Ribosomal protein uS12 methylthiotransferase RimO (rimO), Proteus mirabilis

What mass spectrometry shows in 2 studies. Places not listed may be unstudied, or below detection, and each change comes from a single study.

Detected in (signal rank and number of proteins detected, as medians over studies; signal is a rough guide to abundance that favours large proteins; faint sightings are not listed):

- cultured cells — rank 350 of 1700 (1 study)
- biofilm (Proteus mirabilis with Escherichia coli with Enterococcus faecalis) — rank 2000 of 5700 (1 study)
- biofilm (Proteus mirabilis with Enterococcus faecalis) — rank 1900 of 5000 (1 study)
- biofilm (Proteus mirabilis with Escherichia coli) — rank 2100 of 5300 (1 study)